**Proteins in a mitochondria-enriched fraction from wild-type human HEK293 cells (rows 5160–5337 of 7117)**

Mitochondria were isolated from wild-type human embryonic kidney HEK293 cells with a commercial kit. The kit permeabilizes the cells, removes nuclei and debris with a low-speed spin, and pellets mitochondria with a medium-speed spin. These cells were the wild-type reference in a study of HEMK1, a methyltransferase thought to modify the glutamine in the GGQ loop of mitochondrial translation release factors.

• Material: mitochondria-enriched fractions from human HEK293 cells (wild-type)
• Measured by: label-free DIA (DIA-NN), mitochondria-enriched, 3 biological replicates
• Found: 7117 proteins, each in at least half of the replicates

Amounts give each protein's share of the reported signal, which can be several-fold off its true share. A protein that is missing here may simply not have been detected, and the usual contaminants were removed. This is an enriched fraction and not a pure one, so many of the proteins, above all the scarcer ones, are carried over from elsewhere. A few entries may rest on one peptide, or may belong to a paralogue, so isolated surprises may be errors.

rank,gene,protein name,amount (ppm),known location
5160,OSBPL11,Oxysterol-binding protein-related protein 11,8.6,late endosome membrane and Golgi
5161,SNF8,Vacuolar-sorting protein SNF8,8.6,cytoplasm and endosome membrane
5162,RAC1,Ras-related C3 botulinum toxin substrate 1,8.6,cell membrane and melanosome
5163,PIGA,Phosphatidylinositol N-acetylglucosaminyltransferase subunit A,8.6,endoplasmic reticulum
5164,WDR59,GATOR2 complex protein WDR59,8.6,lysosome
5165,ELL,RNA polymerase II elongation factor ELL,8.6,nucleus and cajal body
5166,OSGEP,tRNA N6-adenosine threonylcarbamoyltransferase,8.6,cytoplasm and nucleus
5167,SSNA1,Microtubule nucleation factor SSNA1,8.6,nucleus and cytoplasm
5168,PTPRK,Receptor-type tyrosine-protein phosphatase kappa,8.5,cell junction and adherens junction
5169,TRPM7,Transient receptor potential cation channel subfamily M member 7,8.5,cell membrane and cytoplasmic vesicle membrane
5170,DNPEP,Aspartyl aminopeptidase,8.5,cytoplasm
5171,ZBTB40,Zinc finger and BTB domain-containing protein 40,8.5,nucleus
5172,ARRB1,Beta-arrestin-1,8.5,cytoplasm and nucleus
5173,TLR3,Toll-like receptor 3,8.5,endoplasmic reticulum and endosome membrane
5174,HPSE,Heparanase,8.5,lysosome and secreted
5175,NAA20,N-alpha-acetyltransferase 20,8.5,cytoplasm and nucleus
5176,DMXL1,DmX-like protein 1,8.4,
5177,MBD3,Methyl-CpG-binding domain protein 3,8.4,nucleus and chromosome
5178,MED26,Mediator of RNA polymerase II transcription subunit 26,8.4,nucleus
5179,TIMELESS,Protein timeless homolog,8.4,nucleus and chromosome
5180,CSNK1G3,Casein kinase I isoform gamma-3,8.4,cytoplasm
5181,MRGBP,MRG/MORF4L-binding protein,8.4,nucleus
5182,ITPK1,Inositol-tetrakisphosphate 1-kinase,8.4,
5183,PPP1R16A,Protein phosphatase 1 regulatory subunit 16A,8.4,cell membrane
5184,PACS1,Phosphofurin acidic cluster sorting protein 1,8.4,Golgi
5185,ATL1,Atlastin-1,8.4,endoplasmic reticulum and Golgi
5186,MTA3,Metastasis-associated protein MTA3,8.4,nucleus and cytoplasm
5187,SDC4,Syndecan-4,8.4,membrane and secreted
5188,PPP2R2D,Serine/threonine-protein phosphatase 2A 55 kDa regulatory subunit B delta isoform,8.4,cytoplasm
5189,ST7,Suppressor of tumorigenicity 7 protein,8.4,membrane
5190,TRIP4,Activating signal cointegrator 1,8.4,nucleus and cytoplasm
5191,SMAP2,Stromal membrane-associated protein 2,8.4,cytoplasm
5192,GCLM,Glutamate--cysteine ligase regulatory subunit,8.4,
5193,RFLNB,Refilin-B,8.4,cytoplasm and cytoskeleton
5194,DDX55,ATP-dependent RNA helicase DDX55,8.4,nucleus and nucleoplasm
5195,EFHD1,EF-hand domain-containing protein D1,8.4,mitochondrion
5196,SFT2D1,Vesicle transport protein SFT2A,8.4,membrane
5197,CRK,Adapter molecule crk,8.3,cytoplasm and cell membrane
5198,VBP1,Prefoldin subunit 3,8.3,cytoplasm and nucleus
5199,NFE2L1,Endoplasmic reticulum membrane sensor NFE2L1,8.3,endoplasmic reticulum and nucleus
5200,ADRM1,Proteasomal ubiquitin receptor ADRM1,8.3,cytoplasm and nucleus
5201,SCARA3,Scavenger receptor class A member 3,8.3,endoplasmic reticulum and Golgi
5202,QNG1,Queuosine 5'-phosphate N-glycosylase/hydrolase,8.3,
5203,SLC38A9,Neutral amino acid transporter 9,8.3,lysosome and late endosome membrane
5204,DNTTIP1,Deoxynucleotidyltransferase terminal-interacting protein 1,8.3,nucleus
5205,KIF20B,Kinesin-like protein KIF20B,8.3,nucleus and cytoplasm
5206,KCTD12,BTB/POZ domain-containing protein KCTD12,8.3,presynaptic cell membrane and postsynaptic cell membrane
5207,TP73,Tumor protein p73,8.3,nucleus and cytoplasm
5208,CEBPB,CCAAT/enhancer-binding protein beta,8.3,nucleus and cytoplasm
5209,GPRASP2,G-protein coupled receptor-associated sorting protein 2,8.3,
5210,KIF3A,Kinesin-like protein KIF3A,8.3,cytoplasm and cytoskeleton
5211,ANKRD50,Ankyrin repeat domain-containing protein 50,8.3,endosome
5212,DNMBP,Dynamin-binding protein,8.2,cytoplasm and Golgi
5213,CCDC88C,Protein Daple,8.2,cytoplasm and cell junction
5214,PTP4A3,Protein tyrosine phosphatase type IVA 3,8.2,cell membrane and early endosome
5215,MAN2A2,Alpha-mannosidase 2x,8.2,Golgi
5216,SKIC2,Superkiller complex protein 2,8.2,nucleus and cytoplasm
5217,BRCC3,Lys-63-specific deubiquitinase BRCC36,8.2,nucleus and cytoplasm
5218,SLC48A1,Heme transporter HRG1,8.2,endosome membrane and lysosome
5219,SLC25A30,Kidney mitochondrial carrier protein 1,8.2,mitochondrion
5220,WDR91,WD repeat-containing protein 91,8.2,early endosome membrane and late endosome membrane
5221,LCOR,Ligand-dependent corepressor,8.2,nucleus
5222,GPHN,Gephyrin,8.2,postsynaptic cell membrane and cell membrane
5223,EPN1,Epsin-1,8.2,cytoplasm and cell membrane
5224,AMDHD2,N-acetylglucosamine-6-phosphate deacetylase,8.2,
5225,MOB2,MOB kinase activator 2,8.2,nucleus and cytoplasm
5226,GTF2H4,General transcription factor IIH subunit 4,8.2,nucleus
5227,BIRC2,Baculoviral IAP repeat-containing protein 2,8.2,cytoplasm and nucleus
5228,PDXDC1,Pyridoxal-dependent decarboxylase domain-containing protein 1,8.2,
5229,FPGS,"Folylpolyglutamate synthase, mitochondrial",8.2,mitochondrion and cytoplasm
5230,PCDHB6,Protocadherin beta-6,8.2,cell membrane
5231,RALBP1,RalA-binding protein 1,8.2,cell membrane and cytoplasm
5232,SAP18,Histone deacetylase complex subunit SAP18,8.2,nucleus and cytoplasm
5233,MRM1,"rRNA methyltransferase 1, mitochondrial",8.1,mitochondrion
5234,NADSYN1,Glutamine-dependent NAD(+) synthetase,8.1,
5235,USP54,Ubiquitin carboxyl-terminal hydrolase 54,8.1,
5236,TSPAN15,Tetraspanin-15,8.1,cell membrane and late endosome membrane
5237,POLR3D,DNA-directed RNA polymerase III subunit RPC4,8.1,nucleus
5238,CDC42BPA,Serine/threonine-protein kinase MRCK alpha,8.1,cytoplasm and cell projection
5239,VPS41,Vacuolar protein sorting-associated protein 41 homolog,8.1,endosome membrane and late endosome membrane
5240,PCNX1,Pecanex-like protein 1,8.1,membrane
5241,EPG5,Ectopic P granules protein 5 homolog,8.1,cytoplasm and perinuclear region
5242,TRIT1,tRNA dimethylallyltransferase,8.1,mitochondrion and cytoplasm
5243,ZFP91,E3 ubiquitin-protein ligase ZFP91,8.1,nucleus
5244,ESD,S-formylglutathione hydrolase,8.1,cytoplasm and cytoplasmic vesicle
5245,ROR2,Tyrosine-protein kinase transmembrane receptor ROR2,8.1,cell membrane
5246,RHOD,Rho-related GTP-binding protein RhoD,8.1,cell membrane and early endosome
5247,CHST7,Carbohydrate sulfotransferase 7,8.1,Golgi
5248,ZZZ3,ZZ-type zinc finger-containing protein 3,8.1,nucleus
5249,UCK2,Uridine-cytidine kinase 2,8.1,
5250,FAM174B,Membrane protein FAM174B,8.1,cell membrane and Golgi
5251,ZNF787,Zinc finger protein 787,8,nucleus
5252,CENPO,Centromere protein O,8,nucleus and chromosome
5253,MVD,Diphosphomevalonate decarboxylase,8,cytoplasm
5254,GSTM3,Glutathione S-transferase Mu 3,8,cytoplasm
5255,LAMP2,Lysosome-associated membrane glycoprotein 2,8,lysosome and endosome membrane
5256,FBXO46,F-box only protein 46,8,
5257,MCF2L,Guanine nucleotide exchange factor DBS,8,cytoplasm and cell membrane
5258,RUNX3,Runt-related transcription factor 3,8,nucleus and cytoplasm
5259,GPALPP1,GPALPP motifs-containing protein 1,8,
5260,SEMA4B,Semaphorin-4B,8,membrane
5261,RAB27B,Ras-related protein Rab-27B,8,membrane and late endosome
5262,EIF2B2,Translation initiation factor eIF2B subunit beta,8,cytoplasm and cytosol
5263,OXR1,Oxidation resistance protein 1,8,mitochondrion
5264,JADE1,Protein Jade-1,8,nucleus and chromosome
5265,TMEM222,Transmembrane protein 222,8,membrane and cell projection
5266,PITPNA,Phosphatidylinositol transfer protein alpha isoform,8,cytoplasm and nucleus
5267,CXXC1,CXXC-type zinc finger protein 1,8,nucleus
5268,BANP,Protein BANP,8,nucleus and cytoplasm
5269,LIMS1,LIM and senescent cell antigen-like-containing domain protein 1,8,cell junction and focal adhesion
5270,PLD1,Phospholipase D1,8,cytoplasm and perinuclear region
5271,HINT1,Adenosine 5'-monophosphoramidase HINT1,8,cytoplasm and nucleus
5272,GNL3L,Guanine nucleotide-binding protein-like 3-like protein,8,nucleus and nucleolus
5273,MTG2,Mitochondrial ribosome-associated GTPase 2,8,mitochondrion
5274,STK10,Serine/threonine-protein kinase 10,8,cell membrane
5275,HPS3,BLOC-2 complex member HPS3,8,cytoplasm and cytosol
5276,MYCBP2,E3 ubiquitin-protein ligase MYCBP2,7.9,nucleus and cell projection
5277,BCL7B,B-cell CLL/lymphoma 7 protein family member B,7.9,
5278,ATP2A3,Sarcoplasmic/endoplasmic reticulum calcium ATPase 3,7.9,nucleus and endoplasmic reticulum
5279,STK3,Serine/threonine-protein kinase 3,7.9,cytoplasm and nucleus
5280,TRIR,Telomerase RNA component interacting RNase,7.9,
5281,CCNT1,Cyclin-T1,7.9,nucleus
5282,PDLIM2,PDZ and LIM domain protein 2,7.9,cytoplasm and nucleus
5283,MED15,Mediator of RNA polymerase II transcription subunit 15,7.9,cytoplasm and nucleus
5284,DAAM2,Disheveled-associated activator of morphogenesis 2,7.9,
5285,PEPD,Xaa-Pro dipeptidase,7.9,
5286,ENTPD5,Nucleoside diphosphate phosphatase ENTPD5,7.9,endoplasmic reticulum and secreted
5287,MAP7D2,MAP7 domain-containing protein 2,7.9,cytoplasm and cytoskeleton
5288,PCDHB12,Protocadherin beta-12,7.9,cell membrane
5289,TOPBP1,DNA topoisomerase 2-binding protein 1,7.9,nucleus and chromosome
5290,COTL1,Coactosin-like protein,7.9,cytoplasm and cytoskeleton
5291,ITGB4,Integrin beta-4,7.9,cell membrane and cell junction
5292,KLHL8,Kelch-like protein 8,7.9,
5293,CIB1,Calcium and integrin-binding protein 1,7.9,membrane and cell membrane
5294,CAPN6,Calpain-6,7.9,cytoplasm and perinuclear region
5295,LIMD2,LIM domain-containing protein 2,7.9,cytoplasm and nucleus
5296,STK38L,Serine/threonine-protein kinase 38-like,7.9,cytoplasm and cytoskeleton
5297,OSBPL10,Oxysterol-binding protein-related protein 10,7.9,cytoplasm and cytoskeleton
5298,HERPUD2,Homocysteine-responsive endoplasmic reticulum-resident ubiquitin-like domain member 2 protein,7.8,membrane
5299,MICAL1,[F-actin]-monooxygenase MICAL1,7.8,cytoplasm and cytoskeleton
5300,TOMM5,Mitochondrial import receptor subunit TOM5 homolog,7.8,mitochondrion
5301,TRIM38,E3 ubiquitin-protein ligase TRIM38,7.8,cytoplasm
5302,NFYC,Nuclear transcription factor Y subunit gamma,7.8,nucleus
5303,ULBP3,UL16-binding protein 3,7.8,cell membrane
5304,CUEDC1,CUE domain-containing protein 1,7.8,
5305,GTF2H2,General transcription factor IIH subunit 2,7.8,nucleus
5306,SHMT1,"Serine hydroxymethyltransferase, cytosolic",7.8,cytoplasm
5307,MYO9B,Unconventional myosin-IXb,7.8,cytoplasm and cell cortex
5308,PPM1H,Protein phosphatase 1H,7.8,nucleus and cytoplasm
5309,TADA3,Transcriptional adapter 3,7.8,nucleus
5310,FYCO1,FYVE and coiled-coil domain-containing protein 1,7.8,cytoplasmic vesicle and autophagosome
5311,CMTM4,CKLF-like MARVEL transmembrane domain-containing protein 4,7.8,membrane
5312,WDCP,WD repeat and coiled-coil-containing protein,7.8,
5313,MAP2K4,Dual specificity mitogen-activated protein kinase kinase 4,7.8,cytoplasm and nucleus
5314,H2BC26,Histone H2B type 3-B,7.8,nucleus and chromosome
5315,PFDN4,Prefoldin subunit 4,7.8,nucleus and cytoplasm
5316,TAF8,Transcription initiation factor TFIID subunit 8,7.8,nucleus and cytoplasm
5317,TTC28,Tetratricopeptide repeat protein 28,7.8,cytoplasm and cytoskeleton
5318,ZNF462,Zinc finger protein 462,7.8,nucleus
5319,SLC2A10,"Solute carrier family 2, facilitated glucose transporter member 10",7.8,endomembrane system and cytoplasm
5320,RPUSD4,"Pseudouridylate synthase RPUSD4, mitochondrial",7.8,mitochondrion and nucleus
5321,TDP1,Tyrosyl-DNA phosphodiesterase 1,7.8,nucleus and cytoplasm
5322,RIC1,Guanine nucleotide exchange factor subunit RIC1,7.8,cytoplasm and cytosol
5323,ZDHHC14,Palmitoyltransferase ZDHHC14,7.8,endoplasmic reticulum and Golgi
5324,LRRC45,Leucine-rich repeat-containing protein 45,7.8,cytoplasm and cytoskeleton
5325,CNN2,Calponin-2,7.8,
5326,DCP1A,mRNA-decapping enzyme 1A,7.8,cytoplasm and p-body
5327,URGCP,Up-regulator of cell proliferation,7.8,cytoplasm and nucleus
5328,OXNAD1,Oxidoreductase NAD-binding domain-containing protein 1,7.8,
5329,LRATD2,Protein LRATD2,7.8,
5330,WASHC2A,WASH complex subunit 2A,7.8,early endosome membrane and cell membrane
5331,MANBA,Beta-mannosidase,7.8,lysosome
5332,SLC9A6,Sodium/hydrogen exchanger 6,7.8,endosome membrane and recycling endosome membrane
5333,MRTFA,Myocardin-related transcription factor A,7.8,cytoplasm and nucleus
5334,USP48,Ubiquitin carboxyl-terminal hydrolase 48,7.8,cytoplasm and nucleus
5335,IBTK,Inhibitor of Bruton tyrosine kinase,7.7,cytoplasm and membrane
5336,UBE3A,Ubiquitin-protein ligase E3A,7.7,cytoplasm and nucleus
5337,MECOM,Histone-lysine N-methyltransferase MECOM,7.7,nucleus and cytoplasm